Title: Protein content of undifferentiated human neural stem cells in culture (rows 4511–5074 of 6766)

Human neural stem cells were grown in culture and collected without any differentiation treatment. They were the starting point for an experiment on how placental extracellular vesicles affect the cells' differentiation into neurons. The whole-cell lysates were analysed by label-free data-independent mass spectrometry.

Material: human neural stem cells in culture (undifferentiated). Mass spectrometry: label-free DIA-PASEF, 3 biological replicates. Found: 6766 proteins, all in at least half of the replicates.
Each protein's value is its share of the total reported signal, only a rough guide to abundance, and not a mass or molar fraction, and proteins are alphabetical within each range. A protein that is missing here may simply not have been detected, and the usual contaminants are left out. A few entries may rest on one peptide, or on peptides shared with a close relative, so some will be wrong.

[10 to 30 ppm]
• AAGAB (Alpha- and gamma-adaptin-binding protein p34)
• AAK1 (AP2-associated protein kinase 1)
• ABCB6 (ATP-binding cassette sub-family B member 6)
• ABCG2 (Broad substrate specificity ATP-binding cassette transporter ABCG2)
• ABLIM1 (Actin-binding LIM protein 1)
• ABRACL (Costars family protein ABRACL)
• ACAD11 (Acyl-CoA dehydrogenase family member 11)
• ACBD7 (Acyl-CoA-binding domain-containing protein 7)
• ACOX3 (Peroxisomal acyl-coenzyme A oxidase 3)
• ACSS1 (Acetyl-coenzyme A synthetase 2-like, mitochondrial)
• ACTR1B (Beta-centractin)
• ACYP2 (Acylphosphatase-2)
• ADGRL3 (Adhesion G protein-coupled receptor L3)
• ADGRV1 (Adhesion G-protein coupled receptor V1)
• AFG2B (ATPase family gene 2 protein homolog B)
• AGL (Glycogen debranching enzyme)
• AHCYL2 (Adenosylhomocysteinase 3)
• ALAD (Delta-aminolevulinic acid dehydratase)
• ALG1 (Chitobiosyldiphosphodolichol beta-mannosyltransferase)
• ALG3 (Dol-P-Man:Man(5)GlcNAc(2)-PP-Dol alpha-1,3-mannosyltransferase)
• ALG6 (Dolichyl pyrophosphate Man9GlcNAc2 alpha-1,3-glucosyltransferase)
• ALS2 (Alsin)
• AMD1 (S-adenosylmethionine decarboxylase proenzyme)
• AMOTL2 (Angiomotin-like protein 2)
• ANAPC4 (Anaphase-promoting complex subunit 4)
• ANKZF1 (tRNA endonuclease ANKZF1)
• ANO6 (Anoctamin-6)
• ANTXR1 (Anthrax toxin receptor 1)
• AP3B2 (AP-3 complex subunit beta-2)
• AP3M2 (AP-3 complex subunit mu-2)
• APLP2 (Amyloid beta precursor like protein 2)
• APPL2 (DCC-interacting protein 13-beta)
• ARG2 (Arginase-2, mitochondrial)
• ARHGAP32 (Rho GTPase-activating protein 32)
• ARHGAP5 (Rho GTPase-activating protein 5)
• ARHGEF1 (Rho guanine nucleotide exchange factor 1)
• ARHGEF10L (Rho guanine nucleotide exchange factor 10-like protein)
• ARHGEF11 (Rho guanine nucleotide exchange factor 11)
• ARIH2 (E3 ubiquitin-protein ligase ARIH2)
• ARSL (Arylsulfatase L)
• ASMTL (Probable bifunctional dTTP/UTP pyrophosphatase/methyltransferase protein)
• ASS1 (Argininosuccinate synthase)
• ATAD2 (ATPase family AAA domain-containing protein 2)
• ATE1 (Arginyl-tRNA--protein transferase 1)
• ATG5 (Autophagy protein 5)
• ATP2C1 (Calcium-transporting ATPase type 2C member 1)
• ATRN (Attractin)
• BAG1 (BAG family molecular chaperone regulator 1)
• BCAR3 (Breast cancer anti-estrogen resistance protein 3)
• BEND3 (BEN domain-containing protein 3)
• BID (BH3-interacting domain death agonist)
• BIRC2 (Baculoviral IAP repeat-containing protein 2)
• BRAP (BRCA1-associated protein)
• BRAT1 (Integrator complex assembly factor BRAT1)
• BRCC3 (Lys-63-specific deubiquitinase BRCC36)
• BUD23 (18S rRNA (guanine-N(7))-methyltransferase)
• C1orf50 (Uncharacterized protein C1orf50)
• CACNA2D2 (Voltage-dependent calcium channel subunit alpha-2/delta-2)
• CACTIN (Splicing factor Cactin)
• CADM3 (Cell adhesion molecule 3)
• CAMK2G (Calcium/calmodulin-dependent protein kinase type II subunit gamma)
• CAMKK2 (Calcium/calmodulin-dependent protein kinase kinase 2)
• CAMSAP2 (Calmodulin-regulated spectrin-associated protein 2)
• CANT1 (Soluble calcium-activated nucleotidase 1)
• CAPN5 (Calpain-5)
• CAPN7 (Calpain-7)
• CASTOR2 (Cytosolic arginine sensor for mTORC1 subunit 2)
• CBR4 (3-oxoacyl-[acyl-carrier-protein] reductase)
• CBX2 (Chromobox protein homolog 2)
• CCDC137 (Coiled-coil domain-containing protein 137)
• CCDC85C (Coiled-coil domain-containing protein 85C)
• CCDC86 (Coiled-coil domain-containing protein 86)
• CCDC88A (Girdin)
• CCDC88C (Protein Daple)
• CCDC90B (Coiled-coil domain-containing protein 90B, mitochondrial)
• CCNH (Cyclin-H)
• CCZ1B/CCZ1 (Vacuolar fusion protein CCZ1 homolog B)
• CD58 (Lymphocyte function-associated antigen 3)
• CDCA7L (Cell division cycle-associated 7-like protein)
• CDK13 (Cyclin-dependent kinase 13)
• CDK17 (Cyclin-dependent kinase 17)
• CDKN1C (Cyclin-dependent kinase inhibitor 1C)
• CECR2 (Chromatin remodeling regulator CECR2)
• CELF3 (CUGBP Elav-like family member 3)
• CENPB (Major centromere autoantigen B)
• CEP131 (Centrosomal protein of 131 kDa)
• CERCAM (Inactive glycosyltransferase 25 family member 3)
• CERT1 (Ceramide transfer protein)
• CETN3 (Centrin-3)
• CHD2 (Chromodomain-helicase-DNA-binding protein 2)
• CHML (Rab proteins geranylgeranyltransferase component A 2)
• CHSY1 (Chondroitin sulfate synthase 1)
• CHUK (Inhibitor of nuclear factor kappa-B kinase subunit alpha)
• CIAO2A (Cytosolic iron-sulfur assembly component 2A)
• CIR1 (Corepressor interacting with RBPJ 1)
• CIZ1 (Cip1-interacting zinc finger protein)
• CLDND1 (Claudin domain-containing protein 1)
• CLK2 (Dual specificity protein kinase CLK2)
• CNOT6 (CCR4-NOT transcription complex subunit 6)
• CNOT8 (CCR4-NOT transcription complex subunit 8)
• CNTN2 (Contactin-2)
• COASY (Bifunctional coenzyme A synthase)
• COG1 (Conserved oligomeric Golgi complex subunit 1)
• COG6 (Conserved oligomeric Golgi complex subunit 6)
• COG8 (Conserved oligomeric Golgi complex subunit 8)
• COIL (Coilin)
• COL5A1 (Collagen alpha-1(V) chain)
• COMMD5 (COMM domain-containing protein 5)
• COMMD6 (COMM domain-containing protein 6)
• COQ8B (Atypical kinase COQ8B, mitochondrial)
• CPM (Carboxypeptidase M)
• CRTC1 (CREB-regulated transcription coactivator 1)
• CTNNBIP1 (Beta-catenin-interacting protein 1)
• CXorf38 (Uncharacterized protein CXorf38)
• CXXC1 (CXXC-type zinc finger protein 1)
• DAXX (Death domain-associated protein 6)
• DCAF8 (DDB1- and CUL4-associated factor 8)
• DCC (Netrin receptor DCC)
• DCHS1 (Protocadherin-16)
• DDX28 (Probable ATP-dependent RNA helicase DDX28)
• DDX55 (ATP-dependent RNA helicase DDX55)
• DECR2 (Peroxisomal 2,4-dienoyl-CoA reductase [(3E)-enoyl-CoA-producing])
• DESI1 (Desumoylating isopeptidase 1)
• DHRS1 (Dehydrogenase/reductase SDR family member 1)
• DHX40 (Probable ATP-dependent RNA helicase DHX40)
• DIPK2A (Divergent protein kinase domain 2A)
• DLG5 (Disks large homolog 5)
• DNAJC17 (DnaJ homolog subfamily C member 17)
• DOCK6 (Dedicator of cytokinesis protein 6)
• DPH3 (Diphthamide biosynthesis protein 3)
• DPPA4 (Developmental pluripotency-associated protein 4)
• DUSP4 (Dual specificity protein phosphatase 4)
• E2F4 (Transcription factor E2F4)
• ECSIT (Evolutionarily conserved signaling intermediate in Toll pathway, mitochondrial)
• ECT2 (Protein ECT2)
• EEF1AKMT2 (EEF1A lysine methyltransferase 2)
• EIF1 (Eukaryotic translation initiation factor 1)
• EIF2AK4 (eIF-2-alpha kinase GCN2)
• ENTPD4 (Ectonucleoside triphosphate diphosphohydrolase 4)
• EPB41L5 (Band 4.1-like protein 5)
• EPC1 (Enhancer of polycomb homolog 1)
• EPS8 (Epidermal growth factor receptor kinase substrate 8)
• ERBB2 (Receptor tyrosine-protein kinase erbB-2)
• ERBB4 (Receptor tyrosine-protein kinase erbB-4)
• ERCC1 (DNA excision repair protein ERCC-1)
• ERCC2 (General transcription and DNA repair factor IIH helicase subunit XPD)
• ERMP1 (Endoplasmic reticulum metallopeptidase 1)
• ETV6 (Transcription factor ETV6)
• EVL (Ena/VASP-like protein)
• EYA3 (Protein phosphatase EYA3)
• FAM118B (Protein FAM118B)
• FAM120B (Constitutive coactivator of peroxisome proliferator-activated receptor gamma)
• FAM169A (Soluble lamin-associated protein of 75 kDa)
• FAM177A1 (Protein FAM177A1)
• FAM76B (Protein FAM76B)
• FAM90A20/FAM90A22/FAM90A12/… (Protein FAM90A20)
• FCF1 (rRNA-processing protein FCF1 homolog)
• FEZ1 (Fasciculation and elongation protein zeta-1)
• FLAD1 (FAD synthase)
• FLRT3 (Leucine-rich repeat transmembrane protein FLRT3)
• FN1 (Fibronectin)
• FN3KRP (Ketosamine-3-kinase)
• FOXP4 (Forkhead box protein P4)
• FRMD4A (FERM domain-containing protein 4A)
• FSTL1 (Follistatin-related protein 1)
• FTSJ1 (tRNA (cytidine(32)/guanosine(34)-2'-O)-methyltransferase)
• GALC (Galactocerebrosidase)
• GALK1 (Galactokinase)
• GALM (Galactose mutarotase)
• GATM (Glycine amidinotransferase, mitochondrial)
• GEMIN6 (Gem-associated protein 6)
• GGT7 (Glutathione hydrolase 7)
• GK (Glycerol kinase)
• GNA12 (Guanine nucleotide-binding protein subunit alpha-12)
• GOLGA5 (Golgin subfamily A member 5)
• GOSR2 (Golgi SNAP receptor complex member 2)
• GPALPP1 (GPALPP motifs-containing protein 1)
• GPN3 (GPN-loop GTPase 3)
• GRAMD1A (Protein Aster-A)
• GRAMD4 (GRAM domain-containing protein 4)
• GRB10 (Growth factor receptor-bound protein 10)
• GRIP1 (Glutamate receptor-interacting protein 1)
• GSDME (Gasdermin-E)
• GSTA4 (Glutathione S-transferase A4)
• GSTM4 (Glutathione S-transferase Mu 4)
• GTF2A2 (Transcription initiation factor IIA subunit 2)
• GTF2E2 (Transcription initiation factor IIE subunit beta)
• GUCY1A2 (Guanylate cyclase soluble subunit alpha-2)
• H2AC21 (Histone H2A type 2-B)
• HACD2 (Very-long-chain (3R)-3-hydroxyacyl-CoA dehydratase 2)
• HAUS7 (HAUS augmin-like complex subunit 7)
• HDAC3 (Histone deacetylase 3)
• HDHD3 (Haloacid dehalogenase-like hydrolase domain-containing protein 3)
• HECTD3 (E3 ubiquitin-protein ligase HECTD3)
• HECTD4 (Probable E3 ubiquitin-protein ligase HECTD4)
• HERC1 (Probable E3 ubiquitin-protein ligase HERC1)
• HIC2 (Hypermethylated in cancer 2 protein)
• HLA-A (HLA class I histocompatibility antigen, A alpha chain)
• HMCES (Abasic site processing protein HMCES)
• HMMR (Hyaluronan mediated motility receptor)
• HSD11B2 (11-beta-hydroxysteroid dehydrogenase type 2)
• HSD17B8 ((3R)-3-hydroxyacyl-CoA dehydrogenase)
• HUS1 (Checkpoint protein HUS1)
• ICMT (Protein-S-isoprenylcysteine O-methyltransferase)
• IFT122 (Intraflagellar transport protein 122 homolog)
• IKBKG (NF-kappa-B essential modulator)
• IL1RAP (Interleukin-1 receptor accessory protein)
• INF2 (Inverted formin-2)
• ING4 (Inhibitor of growth protein 4)
• INPP4A (Inositol polyphosphate-4-phosphatase type I A)
• INTS14 (Integrator complex subunit 14)
• INTS2 (Integrator complex subunit 2)
• IQSEC1 (IQ motif and SEC7 domain-containing protein 1)
• IRF3 (Interferon regulatory factor 3)
• ISCA1 (Iron-sulfur cluster assembly 1 homolog, mitochondrial)
• ITFG1 (T-cell immunomodulatory protein)
• JMJD6 (Bifunctional arginine demethylase and lysyl-hydroxylase JMJD6)
• KALRN (Kalirin)
• KAT2A (Histone acetyltransferase KAT2A)
• KAZN (Kazrin)
• KCNMA1 (Calcium-activated potassium channel subunit alpha-1)
• KDM1B (Lysine-specific histone demethylase 2)
• KDM3A (Lysine-specific demethylase 3A)
• KDM4B (Lysine-specific demethylase 4B)
• KIAA1549 (UPF0606 protein KIAA1549)
• KIF13A (Kinesin-like protein KIF13A)
• KIF20A (Kinesin-like protein KIF20A)
• KIN (DNA/RNA-binding protein KIN17)
• KIZ (Centrosomal protein kizuna)
• KLHL42 (Kelch-like protein 42)
• KMT2A (Histone-lysine N-methyltransferase 2A)
• L3MBTL3 (Lethal(3)malignant brain tumor-like protein 3)
• LACTB (Serine beta-lactamase-like protein LACTB, mitochondrial)
• LAMB4 (Laminin subunit beta-4)
• LDB1 (LIM domain-binding protein 1)
• LGALSL (Galectin-related protein)
• LIX1L (LIX1-like protein)
• LONP2 (Lon protease homolog 2, peroxisomal)
• LPCAT2 (Lysophosphatidylcholine acyltransferase 2)
• LPCAT4 (Lysophospholipid acyltransferase LPCAT4)
• LRBA (Lipopolysaccharide-responsive and beige-like anchor protein)
• LRCH2 (Leucine-rich repeat and calponin homology domain-containing protein 2)
• LRRC20 (Leucine-rich repeat-containing protein 20)
• LRRC41 (Leucine-rich repeat-containing protein 41)
• LYPLAL1 (Lysophospholipase-like protein 1)
• MACO1 (Macoilin)
• MAN2A1 (Alpha-mannosidase 2)
• MANEA (Glycoprotein endo-alpha-1,2-mannosidase)
• MAPK11 (Mitogen-activated protein kinase 11)
• MAZ (Myc-associated zinc finger protein)
• MBNL2/MBNL1 (Muscleblind-like protein 2)
• MBOAT2 (Membrane-bound glycerophospholipid O-acyltransferase 2)
• MCRS1 (Microspherule protein 1)
• ME1 (NADP-dependent malic enzyme)
• MED12 (Mediator of RNA polymerase II transcription subunit 12)
• MED14 (Mediator of RNA polymerase II transcription subunit 14)
• MED22 (Mediator of RNA polymerase II transcription subunit 22)
• MED29 (Mediator of RNA polymerase II transcription subunit 29)
• MEIS3P1/MEIS3P2/MEIS3 (Putative homeobox protein Meis3-like 1)
• MEPCE (7SK snRNA methylphosphate capping enzyme)
• MFF (Mitochondrial fission factor)
• MGA (MAX gene-associated protein)
• MGAT1 (Alpha-1,3-mannosyl-glycoprotein 2-beta-N-acetylglucosaminyltransferase)
• MIA2 (Melanoma inhibitory activity protein 2)
• MICALL1 (MICAL-like protein 1)
• MINDY3 (Ubiquitin carboxyl-terminal hydrolase MINDY-3)
• MKLN1 (Muskelin)
• MLYCD (Malonyl-CoA decarboxylase, mitochondrial)
• MMADHC (Cobalamin trafficking protein CblD)
• MOCS2 (Molybdopterin synthase sulfur carrier subunit)
• MOCS3 (Adenylyltransferase and sulfurtransferase MOCS3)
• MORF4L2 (Mortality factor 4-like protein 2)
• MOSPD2 (Motile sperm domain-containing protein 2)
• MPHOSPH6 (M-phase phosphoprotein 6)
• MPHOSPH8 (M-phase phosphoprotein 8)
• MPND (MPN domain-containing protein)
• MPP2 (MAGUK p55 subfamily member 2)
• MRGBP (MRG/MORF4L-binding protein)
• MRPL28 (Large ribosomal subunit protein bL28m)
• MRPL55 (Large ribosomal subunit protein mL55)
• MT-ND6 (NADH-ubiquinone oxidoreductase chain 6)
• MTCL2 (Microtubule cross-linking factor 2)
• MTHFR (Methylenetetrahydrofolate reductase (NADPH))
• MTRF1L (Peptide chain release factor 1-like, mitochondrial)
• MVB12B (Multivesicular body subunit 12B)
• MYLK (Myosin light chain kinase, smooth muscle)
• MYO1D (Unconventional myosin-Id)
• MZT1 (Mitotic-spindle organizing protein 1)
• N4BP1 (NEDD4-binding protein 1)
• NAA40 (N-alpha-acetyltransferase 40)
• NAP1L5 (Nucleosome assembly protein 1-like 5)
• NAXD (ATP-dependent (S)-NAD(P)H-hydrate dehydratase)
• NCAPD3 (Condensin-2 complex subunit D3)
• NCDN (Neurochondrin)
• NDRG2 (Protein NDRG2)
• NDUFAF5 (Arginine-hydroxylase NDUFAF5, mitochondrial)
• NEK7 (Serine/threonine-protein kinase Nek7)
• NEXN (Nexilin)
• NF2 (Merlin)
• NFKB2 (Nuclear factor NF-kappa-B p100 subunit)
• NIPSNAP3A (Protein NipSnap homolog 3A)
• NKAPD1 (Uncharacterized protein NKAPD1)
• NKRF (NF-kappa-B-repressing factor)
• NME6 (Nucleoside diphosphate kinase 6)
• NOA1 (Nitric oxide-associated protein 1)
• NOC3L (Nucleolar complex protein 3 homolog)
• NOL8 (Nucleolar protein 8)
• NOP53 (Ribosome biogenesis protein NOP53)
• NRBF2 (Nuclear receptor-binding factor 2)
• NSRP1 (Nuclear speckle splicing regulatory protein 1)
• NTM (Neurotrimin)
• NTMT1 (N-terminal Xaa-Pro-Lys N-methyltransferase 1)
• NUP42 (Nucleoporin NUP42)
• OBI1 (ORC ubiquitin ligase 1)
• OGFR (Opioid growth factor receptor)
• ORC3 (Origin recognition complex subunit 3)
• OSBPL1A (Oxysterol-binding protein-related protein 1)
• OSBPL3 (Oxysterol-binding protein-related protein 3)
• OSBPL6 (Oxysterol-binding protein-related protein 6)
• OSTM1 (Osteopetrosis-associated transmembrane protein 1)
• OTUD4 (OTU domain-containing protein 4)
• P3H3 (Prolyl 3-hydroxylase 3)
• PALMD (Palmdelphin)
• PAM (Peptidyl-glycine alpha-amidating monooxygenase)
• PARG (Poly(ADP-ribose) glycohydrolase)
• PAXIP1 (PAX-interacting protein 1)
• PCDHA4 (Protocadherin alpha-4)
• PCDHGB6 (Protocadherin gamma-B6)
• PCLAF (PCNA-associated factor)
• PDE1C (Dual specificity calcium/calmodulin-dependent 3',5'-cyclic nucleotide phosphodiesterase 1C)
• PDLIM2 (PDZ and LIM domain protein 2)
• PDZD8 (PDZ domain-containing protein 8)
• PGAP1 (GPI inositol-deacylase)
• PGGT1B (Geranylgeranyl transferase type-1 subunit beta)
• PHF12 (PHD finger protein 12)
• PHKG2 (Phosphorylase b kinase gamma catalytic chain, liver/testis isoform)
• PHLPP1 (PH domain leucine-rich repeat-containing protein phosphatase 1)
• PHYH (Phytanoyl-CoA dioxygenase, peroxisomal)
• PI4KA (Phosphatidylinositol 4-kinase alpha)
• PIGH (Phosphatidylinositol N-acetylglucosaminyltransferase subunit H)
• PIGX (GPI alpha-1,4-mannosyltransferase I, stabilizing subunit)
• PIK3R1 (Phosphatidylinositol 3-kinase regulatory subunit alpha)
• PIK3R4 (Phosphoinositide 3-kinase regulatory subunit 4)
• PINX1 (PIN2/TERF1-interacting telomerase inhibitor 1)
• PIP5K1A (Phosphatidylinositol 4-phosphate 5-kinase type-1 alpha)
• PITPNC1 (Cytoplasmic phosphatidylinositol transfer protein 1)
• PJA2 (E3 ubiquitin-protein ligase Praja-2)
• PKN1 (Serine/threonine-protein kinase N1)
• PLA2G4A (Cytosolic phospholipase A2)
• PLCL2 (Inactive phospholipase C-like protein 2)
• PLEKHA7 (Pleckstrin homology domain-containing family A member 7)
• PLP1 (Myelin proteolipid protein)
• PLSCR3 (Phospholipid scramblase 3)
• PLXNA3 (Plexin-A3)
• PLXNB1 (Plexin-B1)
• PMS1 (PMS1 protein homolog 1)
• PNPLA6 (Patatin-like phospholipase domain-containing protein 6)
• PNPLA8 (Calcium-independent phospholipase A2-gamma)
• POLE (DNA polymerase epsilon catalytic subunit A)
• POLG2 (DNA polymerase subunit gamma-2)
• POP4 (Ribonuclease P protein subunit p29)
• PPFIA3 (Liprin-alpha-3)
• PPIF (Peptidyl-prolyl cis-trans isomerase F, mitochondrial)
• PPM1F (Protein phosphatase 1F)
• PPP1R21 (Protein phosphatase 1 regulatory subunit 21)
• PPP2R2D (Serine/threonine-protein phosphatase 2A 55 kDa regulatory subunit B delta isoform)
• PRKAB1 (5'-AMP-activated protein kinase subunit beta-1)
• PRKCA (Protein kinase C alpha type)
• PRKCH (Protein kinase C eta type)
• PRKCI (Protein kinase C iota type)
• PRKD2 (Serine/threonine-protein kinase D2)
• PRKX (cAMP-dependent protein kinase catalytic subunit PRKX)
• PRMT6 (Protein arginine N-methyltransferase 6)
• PRNP (Major prion protein)
• PRPF18 (Pre-mRNA-splicing factor 18)
• PRTFDC1 (Phosphoribosyltransferase domain-containing protein 1)
• PTAR1 (Protein prenyltransferase alpha subunit repeat-containing protein 1)
• PTGES2 (Prostaglandin E synthase 2)
• PTP4A2 (Protein tyrosine phosphatase type IVA 2)
• PTPRD (Receptor-type tyrosine-protein phosphatase delta)
• PVR (Poliovirus receptor)
• PYGL (Glycogen phosphorylase, liver form)
• R3HCC1 (R3H and coiled-coil domain-containing protein 1)
• RAB12 (Ras-related protein Rab-12)
• RAB22A (Ras-related protein Rab-22A)
• RAB24 (Ras-related protein Rab-24)
• RABEPK (Rab9 effector protein with kelch motifs)
• RABIF (Guanine nucleotide exchange factor MSS4)
• RANBP10 (Ran-binding protein 10)
• RAPGEF2 (Rap guanine nucleotide exchange factor 2)
• RAPH1 (Ras-associated and pleckstrin homology domains-containing protein 1)
• RBMS1 (RNA-binding motif, single-stranded-interacting protein 1)
• RCC1L (RCC1-like G exchanging factor-like protein)
• REEP2 (Receptor expression-enhancing protein 2)
• REEP4 (Receptor expression-enhancing protein 4)
• REEP6 (Receptor expression-enhancing protein 6)
• RFX1 (MHC class II regulatory factor RFX1)
• RHOG (Rho-related GTP-binding protein RhoG)
• RILPL1 (RILP-like protein 1)
• RIOK1 (Serine/threonine-protein kinase RIO1)
• RIOK3 (Serine/threonine-protein kinase RIO3)
• RMND1 (Required for meiotic nuclear division protein 1 homolog)
• RND3 (Rho-related GTP-binding protein RhoE)
• RNF138 (E3 ubiquitin-protein ligase RNF138)
• RNGTT (mRNA-capping enzyme)
• ROBO1 (Roundabout homolog 1)
• RP9 (Retinitis pigmentosa 9 protein)
• RPIA (Ribose-5-phosphate isomerase)
• RPL22L1 (Ribosomal protein eL22-like)
• RPS6KA1 (Ribosomal protein S6 kinase alpha-1)
• RPTOR (Regulatory-associated protein of mTOR)
• RPUSD2 (Pseudouridylate synthase RPUSD2)
• RRP8 (Ribosomal RNA-processing protein 8)
• RSPRY1 (RING finger and SPRY domain-containing protein 1)
• RTN4IP1 (NAD(P)H oxidoreductase RTN4IP1, mitochondrial)
• RXRB (Retinoic acid receptor RXR-beta)
• SAMD4B (Protein Smaug homolog 2)
• SBNO1 (Protein strawberry notch homolog 1)
• SCLY (Selenocysteine lyase)
• SCRN3 (Secernin-3)
• SDHC (Succinate dehydrogenase cytochrome b560 subunit, mitochondrial)
• SEC22A (Vesicle-trafficking protein SEC22a)
• SEMA5B (Semaphorin-5B)
• SENP1 (Sentrin-specific protease 1)
• SERPINB7 (Serpin B7)
• SERPINB8 (Serpin B8)
• SETD2 (Histone-lysine N-methyltransferase SETD2)
• SEZ6L2 (Seizure 6-like protein 2)
• SHCBP1 (SHC SH2 domain-binding protein 1)
• SHROOM2 (Protein Shroom2)
• SIAE (Sialate O-acetylesterase)
• SIRT5 (NAD-dependent protein deacylase sirtuin-5, mitochondrial)
• SIRT6 (NAD-dependent protein deacylase sirtuin-6)
• SKA1 (SKA complex subunit 1)
• SLAIN1 (SLAIN motif-containing protein 1)
• SLBP (Histone RNA hairpin-binding protein)
• SLC1A4 (Neutral amino acid transporter A)
• SLC25A29 (Mitochondrial basic amino acids transporter)
• SLC25A46 (Mitochondrial outer membrane protein SLC25A46)
• SLC38A7 (Sodium-coupled neutral amino acid transporter 7)
• SLC39A14 (Metal cation symporter ZIP14)
• SLC39A6 (Zinc transporter ZIP6)
• SLC5A6 (Sodium-dependent multivitamin transporter)
• SLC6A8 (Sodium- and chloride-dependent creatine transporter 1)
• SLMAP (Sarcolemmal membrane-associated protein)
• SMC6 (Structural maintenance of chromosomes protein 6)
• SMG1 (Serine/threonine-protein kinase SMG1)
• SMYD3 (Histone-lysine N-methyltransferase SMYD3)
• SNX11 (Sorting nexin-11)
• SNX15 (Sorting nexin-15)
• SNX18 (Sorting nexin-18)
• SNX19 (Sorting nexin-19)
• SNX7 (Sorting nexin-7)
• SNX8 (Sorting nexin-8)
• SORBS3 (Vinexin)
• SORL1 (Sortilin-related receptor)
• SOWAHC (Ankyrin repeat domain-containing protein SOWAHC)
• SP1 (Transcription factor Sp1)
• SPECC1 (Cytospin-B)
• SPIRE1 (Protein spire homolog 1)
• SPPL2A (Signal peptide peptidase-like 2A)
• SRA1 (Steroid receptor RNA activator 1)
• SRSF12 (Serine/arginine-rich splicing factor 12)
• SSNA1 (Microtubule nucleation factor SSNA1)
• STIM1 (Stromal interaction molecule 1)
• STK25 (Serine/threonine-protein kinase 25)
• STK3 (Serine/threonine-protein kinase 3)
• STX16 (Syntaxin-16)
• STX18 (Syntaxin-18)
• STX4 (Syntaxin-4)
• SUFU (Suppressor of fused homolog)
• SURF2 (Surfeit locus protein 2)
• SYNJ1 (Synaptojanin-1)
• TACC1 (Transforming acidic coiled-coil-containing protein 1)
• TAF10 (Transcription initiation factor TFIID subunit 10)
• TAF3 (Transcription initiation factor TFIID subunit 3)
• TAF4 (Transcription initiation factor TFIID subunit 4)
• TAMM41 (Phosphatidate cytidylyltransferase, mitochondrial)
• TANC1 (Protein TANC1)
• TAPT1 (Transmembrane anterior posterior transformation protein 1 homolog)
• TBC1D4 (TBC1 domain family member 4)
• TBC1D5 (TBC1 domain family member 5)
• TBCK (TBC domain-containing protein kinase-like protein)
• TBK1 (Serine/threonine-protein kinase TBK1)
• TBP (TATA-box-binding protein)
• TCF20 (Transcription factor 20)
• TDG (G/T mismatch-specific thymine DNA glycosylase)
• TKFC (Triokinase/FMN cyclase)
• TMEM120A (Transmembrane protein 120A)
• TMEM169 (Transmembrane protein 169)
• TMEM63B (Mechanosensitive cation channel TMEM63B)
• TMF1 (TATA element modulatory factor)
• TMPPE (Transmembrane protein with metallophosphoesterase domain)
• TMT1A (Thiol S-methyltransferase TMT1A)
• TNC (Tenascin)
• TP53BP2 (Apoptosis-stimulating of p53 protein 2)
• TPBG (Trophoblast glycoprotein)
• TRAPPC8 (Trafficking protein particle complex subunit 8)
• TRIM3 (Tripartite motif-containing protein 3)
• TRIM36 (E3 ubiquitin-protein ligase TRIM36)
• TRIM5 (Tripartite motif-containing protein 5)
• TRIP10 (Cdc42-interacting protein 4)
• TRIP6 (Thyroid receptor-interacting protein 6)
• TRMT1 (tRNA (guanine(26)-N(2))-dimethyltransferase)
• TRMT1L (tRNA (guanine(27)-N(2))-dimethyltransferase)
• TTC28 (Tetratricopeptide repeat protein 28)
• TTK (Dual specificity protein kinase TTK)
• UBE2G1 (Ubiquitin-conjugating enzyme E2 G1)
• UBE3C (Ubiquitin-protein ligase E3C)
• UBN1 (Ubinuclein-1)
• UBP1 (Upstream-binding protein 1)
• UBTD2 (Ubiquitin domain-containing protein 2)
• UGGT2 (UDP-glucose:glycoprotein glucosyltransferase 2)
• UNC13B (Protein unc-13 homolog B)
• UPF3B (Regulator of nonsense transcripts 3B)
• UQCC1 (Ubiquinol-cytochrome c reductase complex assembly factor 1)
• USP28 (Ubiquitin carboxyl-terminal hydrolase 28)
• USP8 (Ubiquitin carboxyl-terminal hydrolase 8)
• VAMP3 (Vesicle-associated membrane protein 3)
• VCPIP1 (Deubiquitinating protein VCPIP1)
• VMA22 (Vacuolar ATPase assembly protein VMA22)
• VPS13A (Intermembrane lipid transfer protein VPS13A)
• VPS18 (Vacuolar protein sorting-associated protein 18 homolog)
• VPS37A (Vacuolar protein sorting-associated protein 37A)
• VPS39 (Vam6/Vps39-like protein)
• VPS41 (Vacuolar protein sorting-associated protein 41 homolog)
• VRK3 (Serine/threonine-protein kinase VRK3)
• WAC (WW domain-containing adapter protein with coiled-coil)
• WASH6P (WAS protein family homolog 6)
• WASHC3 (WASH complex subunit 3)
• WDCP (WD repeat and coiled-coil-containing protein)
• WDR13 (WD repeat-containing protein 13)
• WDR37 (WD repeat-containing protein 37)
• WDR45B (WD repeat domain phosphoinositide-interacting protein 3)
• WDR74 (WD repeat-containing protein 74)
• WDR83 (WD repeat domain-containing protein 83)
• XPO6 (Exportin-6)
• XPR1 (Solute carrier family 53 member 1)
• YRDC (Threonylcarbamoyl-AMP synthase)
• YY1 (Transcriptional repressor protein YY1)
• ZBED1 (E3 SUMO-protein ligase ZBED1)
• ZC2HC1A (Zinc finger C2HC domain-containing protein 1A)
• ZC4H2 (Zinc finger C4H2 domain-containing protein)
• ZEB1 (Zinc finger E-box-binding homeobox 1)
• ZFP36L1 (mRNA decay activator protein ZFP36L1)
• ZFY/ZFX (Zinc finger Y-chromosomal protein)
• ZFYVE1 (Zinc finger FYVE domain-containing protein 1)
• ZFYVE16 (Zinc finger FYVE domain-containing protein 16)
• ZGPAT (Zinc finger CCCH-type with G patch domain-containing protein)
• ZKSCAN1 (Zinc finger protein with KRAB and SCAN domains 1)
• ZKSCAN8 (Zinc finger protein with KRAB and SCAN domains 8)
• ZNF143 (Zinc finger protein 143)
• ZNF146 (Zinc finger protein OZF)
• ZNF195 (Zinc finger protein 195)
• ZNF280C (Zinc finger protein 280C)
• ZNF318 (Zinc finger protein 318)
• ZNF362 (Zinc finger protein 362)
• ZNF384 (Zinc finger protein 384)
• ZNF609 (Zinc finger protein 609)
• ZNF629 (Zinc finger protein 629)
• ZNF8 (Zinc finger protein 8)
• ZNHIT1 (Zinc finger HIT domain-containing protein 1)
• ZNHIT6 (Box C/D snoRNA protein 1)
• ZWINT (Outer kinetochore KNL1 complex subunit ZWINT)